## Saccharomyces cerevisiae IRC24 Benzil reductase ((S)-benzoin forming) IRC24 [P40580]

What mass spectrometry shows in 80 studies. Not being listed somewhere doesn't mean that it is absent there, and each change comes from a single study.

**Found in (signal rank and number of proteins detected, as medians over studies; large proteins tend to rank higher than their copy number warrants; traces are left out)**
- meiotic cells | #680 of 2600 (1 study)
- cultured cells | #1000 of 3100 (75 studies, middle half 720 to 1200)
- colonies | #920 of 2500 (1 study)

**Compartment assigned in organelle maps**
- cytosol | yeast cells

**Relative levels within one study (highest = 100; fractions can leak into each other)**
- fractions of cultured cells: whole 100, ER membranes, Rtn1 immunoisolation 30, crude membranes 28, carbonate-washed membranes 20
- fractions of cultured cells: cytosol 100, 78,000 g pellet 50, 12,000 g pellet 29, 24,000 g pellet 29, down to 3,000 g pellet 14

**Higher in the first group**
- wild-type Saccharomyces cerevisiae cells grown in SCD medium; tunicamycin (4 h) vs untreated: 1.6x (n=4)
- wild-type Saccharomyces cerevisiae cells grown in SCD medium; tunicamycin (4 h) vs untreated, in rpn4 deletion cells: 1.5x (n=4)
- Saccharomyces cerevisiae chemostat cultures at dilution rate 0.2 per hour; nitrogen limitation (C/N 30) vs carbon limitation: 1.4x (n=2)
- Saccharomyces cerevisiae chemostat cultures at dilution rate 0.2 per hour; nitrogen limitation (C/N 50) vs carbon limitation: 1.7x (n=2)
- Saccharomyces cerevisiae cells grown in synthetic complete glucose medium; ups1Δ vs wild type: 1.6x (n=4)
- Saccharomyces cerevisiae cells; 42 °C for 60 min vs 25 °C, Hsf1-depleted Msn2/4-deleted cells: 3.4x (n=3)
- Saccharomyces cerevisiae cells; 37 °C for 60 min vs 25 °C, Hsf1-depleted Msn2/4-deleted cells: 4x (n=3)
- Saccharomyces cerevisiae cells; Hsf1 depletion with Msn2/Msn4 deletion vs wild type, at 37 °C for 60 min: 5.6x (n=3)
- Saccharomyces cerevisiae cells; UPF3 deletion vs wild type: 1.5x (n=4)
- clarified lysate of Saccharomyces cerevisiae BY4742 cells from log-phase culture; desiccated and rehydrated soluble fraction vs total lysate: 2.5x (n=3)
- Saccharomyces cerevisiae cells; ethanol vs glucose as carbon source, wild type: 1.8x (n=4)

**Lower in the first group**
- Saccharomyces cerevisiae cells; 2 h recovery vs YPE growth, wild type: 1.8x (n=3)
- Saccharomyces cerevisiae W303-derived yeast cells; pho81 deletion vs wild type, both under phosphate starvation: 1.6x (n=3)
- Saccharomyces cerevisiae W303-derived yeast cells; atg13 pho81 double deletion vs wild type, both under phosphate starvation: 1.5x (n=3)

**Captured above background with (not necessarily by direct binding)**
- anti-FLAG pull-downs from lysed mitochondria of Saccharomyces cerevisiae; Phb2-FLAG pull-down vs untagged wild-type control, LDS elution: quantified only in Phb2-FLAG (n=3)

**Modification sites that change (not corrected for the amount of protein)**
- S101 phosphorylation (P40580): Saccharomyces cerevisiae wild-type cells grown in synthetic dextrose complete medium; nitrogen starvation vs exponential growth, wild type: 1.9x higher (n=6)
- S223 phosphorylation (P40580): Saccharomyces cerevisiae wild-type cells grown in synthetic dextrose complete medium; nitrogen starvation vs exponential growth, wild type: 1.5x lower (n=6)
- S97 phosphorylation (P40580): Saccharomyces cerevisiae wild-type cells grown in synthetic dextrose complete medium; nitrogen starvation vs exponential growth, wild type: 1.6x higher (n=6)
- T208 phosphorylation (P40580): Saccharomyces cerevisiae cells grown in synthetic dextrose complete medium; rim15 deletion vs wild type, both treated with rapamycin for 1 h: 2x lower (n=3)